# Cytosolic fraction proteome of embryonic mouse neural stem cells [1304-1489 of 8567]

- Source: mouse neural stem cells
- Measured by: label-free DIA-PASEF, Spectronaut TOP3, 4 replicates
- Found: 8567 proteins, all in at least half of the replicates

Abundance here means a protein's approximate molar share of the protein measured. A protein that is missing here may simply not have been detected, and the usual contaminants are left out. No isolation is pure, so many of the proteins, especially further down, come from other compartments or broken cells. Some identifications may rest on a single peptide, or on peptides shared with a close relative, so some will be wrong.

1304. Asf1a	0.013%, usual location: nucleus and chromosome
1305. Anapc5	0.013%, usual location: nucleus and cytoplasm
1306. Gkap1	0.013%, usual location: Golgi
1307. Casp6	0.013%, usual location: cytoplasm and nucleus
1308. Vcl	0.013%, usual location: cell membrane and cell junction
1309. Ptk7	0.013%, usual location: membrane and cell junction
1310. Sox2	0.013%, usual location: nucleus and cytoplasm
1311. Psme4	0.013%, usual location: cytoplasm and cytosol
1312. Fsd1l	0.013%
1313. Arhgap35	0.013%, usual location: cytoplasm and cytoskeleton
1314. Sptbn1	0.013%, usual location: cytoplasm and cytoskeleton
1315. Ist1	0.013%, usual location: cytoplasmic vesicle and cytoplasm
1316. Tjp2	0.013%, usual location: cell junction and adherens junction
1317. Gclc	0.013%
1318. Ivd	0.013%, usual location: mitochondrion
1319. Polr2g	0.013%, usual location: nucleus
1320. Morf4l2	0.013%, usual location: nucleus
1321. Dnmt1	0.013%, usual location: nucleus and cytoplasm
1322. Gpd2	0.013%, usual location: mitochondrion
1323. Tacc3	0.013%, usual location: cytoplasm and cytoskeleton
1324. Txndc17	0.013%, usual location: cytoplasm
1325. Atp1a1	0.013%, usual location: cell membrane and basolateral cell membrane
1326. Ap2a2	0.013%, usual location: cell membrane and membrane
1327. Gapvd1	0.013%, usual location: membrane and endosome
1328. Slc3a2	0.013%, usual location: apical cell membrane and cell membrane
1329. Rab6a	0.013%, usual location: Golgi and cytoplasmic vesicle
1330. Ythdf3	0.013%, usual location: cytoplasm and cytosol
1331. Cul5	0.013%, usual location: nucleus
1332. Gphn	0.013%, usual location: postsynaptic cell membrane and cell membrane
1333. Ncam1	0.013%, usual location: cell membrane
1334. Sap30bp	0.013%, usual location: nucleus
1335. Capn2	0.013%, usual location: cytoplasm and cell membrane
1336. Oxct1	0.013%, usual location: mitochondrion
1337. Cops7a	0.013%, usual location: cytoplasm and nucleus
1338. Rwdd1	0.013%
1339. Prps2	0.013%
1340. Ube2d1	0.013%, usual location: cytoplasm
1341. Gtf2e1	0.013%, usual location: nucleus
1342. Rnaseh2b	0.013%, usual location: nucleus
1343. Ntmt1	0.013%, usual location: nucleus
1344. Sucla2	0.013%, usual location: mitochondrion
1345. Cbx5	0.013%, usual location: nucleus and chromosome
1346. Exosc2	0.013%, usual location: cytoplasm and nucleus
1347. Ajuba	0.013%, usual location: cytoplasm and cytoskeleton
1348. Hgs	0.013%, usual location: cytoplasm and early endosome membrane
1349. Pin1	0.013%, usual location: nucleus and cytoplasm
1350. Tlr5	0.013%, usual location: membrane
1351. Erp29	0.013%, usual location: endoplasmic reticulum and melanosome
1352. Btf3l4	0.013%
1353. Babam1	0.013%, usual location: cytoplasm and nucleus
1354. Rbm17	0.013%, usual location: nucleus
1355. Lrch2	0.012%
1356. Cope	0.012%, usual location: cytoplasm and Golgi
1357. Bag5	0.012%
1358. Zc3h4	0.012%, usual location: chromosome
1359. Exosc9	0.012%, usual location: cytoplasm and nucleus
1360. Gng4	0.012%, usual location: cell membrane
1361. Pgm2l1	0.012%, usual location: cytoplasm and cytosol
1362. Ctnnb1	0.012%, usual location: cytoplasm and nucleus
1363. Snx27	0.012%, usual location: early endosome membrane and cytoplasm
1364. Ahcyl1	0.012%, usual location: endoplasmic reticulum and cytoplasm
1365. Hyou1	0.012%, usual location: endoplasmic reticulum
1366. Samd4a	0.012%, usual location: cytoplasm and cell projection
1367. Cox7a2	0.012%, usual location: mitochondrion
1368. Supt5h	0.012%, usual location: nucleus
1369. Hif1an	0.012%, usual location: nucleus and cytoplasm
1370. Nol7	0.012%, usual location: nucleus and nucleolus
1371. Rida	0.012%, usual location: cytoplasm and nucleus
1372. Acta1	0.012%, usual location: cytoplasm and cytoskeleton
1373. Rnpepl1	0.012%
1374. RO60	0.012%, usual location: cytoplasm
1375. Kntc1	0.012%, usual location: cytoplasm and nucleus
1376. Cnot3	0.012%, usual location: nucleus and cytoplasm
1377. Eefsec	0.012%, usual location: cytoplasm and nucleus
1378. Smarcad1	0.012%, usual location: nucleus and chromosome
1379. Rpp30	0.012%, usual location: nucleus and nucleolus
1380. Strbp	0.012%, usual location: cytoplasm and cytoskeleton
1381. Cip2a	0.012%, usual location: cytoplasm and chromosome
1382. Talpid3	0.012%, usual location: cytoplasm and cytoskeleton
1383. Carm1	0.012%, usual location: nucleus and cytoplasm
1384. Rnf214	0.012%
1385. Myef2	0.012%, usual location: nucleus
1386. Pum1	0.012%, usual location: cytoplasm and p-body
1387. Papola	0.012%, usual location: nucleus
1388. Ppp6c	0.012%, usual location: mitochondrion and cytoplasm
1389. Sf3a1	0.012%, usual location: nucleus
1390. Llph	0.012%, usual location: nucleus and nucleolus
1391. Ell	0.012%, usual location: nucleus and cajal body
1392. Adprs	0.012%, usual location: nucleus and cytoplasm
1393. Rps6ka3	0.012%, usual location: nucleus and cytoplasm
1394. Atp6v1h	0.012%, usual location: cytoplasmic vesicle and clathrin-coated vesicle membrane
1395. Map1lc3a	0.012%, usual location: endomembrane system and cytoplasmic vesicle
1396. Ndufs4	0.012%, usual location: mitochondrion
1397. Usp39	0.012%, usual location: nucleus
1398. Prpf6	0.012%, usual location: nucleus and nucleoplasm
1399. Ilkap	0.012%, usual location: cytoplasm
1400. Pdxp	0.012%, usual location: cytoplasm and cytosol
1401. Ado	0.012%
1402. Gemin5	0.012%, usual location: nucleus and nucleoplasm
1403. Ctsd	0.012%, usual location: lysosome and melanosome
1404. Swi5	0.012%, usual location: nucleus
1405. Exosc8	0.012%, usual location: cytoplasm and nucleus
1406. Add2	0.012%, usual location: cytoplasm and cytoskeleton
1407. Psme2	0.012%
1408. Naa25	0.012%, usual location: cytoplasm
1409. Plcg1	0.012%, usual location: cell projection and lamellipodium
1410. Denr	0.012%, usual location: cytoplasm
1411. Actl6a	0.012%, usual location: nucleus
1412. Sec23a	0.012%, usual location: cytoplasmic vesicle and copii-coated vesicle membrane
1413. Echs1	0.012%, usual location: mitochondrion
1414. Exosc4	0.012%, usual location: cytoplasm and nucleus
1415. Atp6v1f	0.012%, usual location: cytoplasmic vesicle and secretory vesicle
1416. Dr1	0.012%, usual location: nucleus
1417. Trmt2a	0.012%, usual location: cytoplasm and cytosol
1418. U2surp	0.012%, usual location: nucleus
1419. Rtn3	0.012%, usual location: endoplasmic reticulum and Golgi
1420. Pdhb	0.012%, usual location: mitochondrion
1421. Ublcp1	0.012%, usual location: nucleus
1422. H1-0	0.012%, usual location: nucleus and chromosome
1423. Stoml2	0.012%, usual location: cell membrane and mitochondrion
1424. Lgals1	0.012%, usual location: secreted and extracellular space
1425. Akap8	0.012%, usual location: nucleus and nucleolus
1426. Prpf38b	0.012%, usual location: nucleus
1427. Cox6b1	0.012%, usual location: mitochondrion
1428. Tjp1	0.012%, usual location: cell membrane and cell junction
1429. Strn3	0.012%, usual location: cytoplasm and membrane
1430. Sec23ip	0.012%, usual location: cytoplasmic vesicle and copii-coated vesicle membrane
1431. Nabp2	0.012%, usual location: nucleus
1432. Tpr	0.012%, usual location: nucleus and nuclear pore complex
1433. Atf7ip	0.012%, usual location: nucleus
1434. Tkfc	0.012%
1435. Fyttd1	0.012%, usual location: nucleus and nucleoplasm
1436. Pcbp4	0.012%, usual location: cytoplasm
1437. Usp19	0.012%, usual location: endoplasmic reticulum
1438. Babam2	0.012%, usual location: cytoplasm and nucleus
1439. Sap30	0.012%, usual location: nucleus
1440. Lsm4	0.012%, usual location: nucleus
1441. Snx5	0.012%, usual location: endosome and early endosome
1442. Pts	0.011%
1443. Golga3	0.011%, usual location: cytoplasm and Golgi
1444. Pus10	0.011%, usual location: nucleus and cytoplasm
1445. Trap1	0.011%, usual location: mitochondrion
1446. Zc3h18	0.011%, usual location: nucleus
1447. Ccdc9	0.011%
1448. Atp5mg	0.011%, usual location: mitochondrion
1449. Bag2	0.011%
1450. Safb	0.011%, usual location: nucleus
1451. Mtr	0.011%, usual location: cytoplasm
1452. Lmnb1	0.011%, usual location: nucleus
1453. Wdr37	0.011%, usual location: cytoplasm and nucleus
1454. Prdx5	0.011%, usual location: mitochondrion and cytoplasm
1455. Get3	0.011%, usual location: cytoplasm and endoplasmic reticulum
1456. Exosc7	0.011%, usual location: nucleus and nucleolus
1457. Arhgap1	0.011%, usual location: cytoplasm
1458. Hsd17b10	0.011%, usual location: mitochondrion
1459. Wdr26	0.011%, usual location: cytoplasm and nucleus
1460. Fbln1	0.011%, usual location: secreted and extracellular space
1461. Pccb	0.011%, usual location: mitochondrion
1462. Rpe	0.011%
1463. Polr2h	0.011%, usual location: nucleus and nucleolus
1464. Rfk	0.011%, usual location: cytoplasm
1465. Pak1ip1	0.011%, usual location: nucleus and nucleolus
1466. Clip2	0.011%, usual location: cytoplasm and cytoskeleton
1467. Dpyd	0.011%, usual location: cytoplasm
1468. Ptprf	0.011%, usual location: membrane
1469. Cdc73	0.011%, usual location: nucleus
1470. Phpt1	0.011%, usual location: cytoplasm
1471. Hectd1	0.011%
1472. Abraxas2	0.011%, usual location: cytoplasm and nucleus
1473. Tktl2	0.011%
1474. Nudt5	0.011%, usual location: nucleus
1475. Macf1	0.011%, usual location: cytoplasm and cytoskeleton
1476. Blvrb	0.011%, usual location: cytoplasm
1477. Ube2e1	0.011%, usual location: nucleus
1478. Sf3b4	0.011%, usual location: nucleus
1479. Rab5c	0.011%, usual location: cell membrane and early endosome membrane
1480. Canx	0.011%, usual location: endoplasmic reticulum and mitochondrion
1481. Pes1	0.011%, usual location: nucleus and nucleolus
1482. Lrrc59	0.011%, usual location: microsome membrane and endoplasmic reticulum
1483. Tdg	0.011%, usual location: nucleus
1484. Dctd	0.011%
1485. Dynll2	0.011%, usual location: cytoplasm and cytoskeleton
1486. Napa	0.011%, usual location: cell membrane
1487. Ogdh	0.011%, usual location: mitochondrion and nucleus
1488. Uso1	0.011%, usual location: cytoplasm and cytosol
1489. Snx12	0.011%, usual location: membrane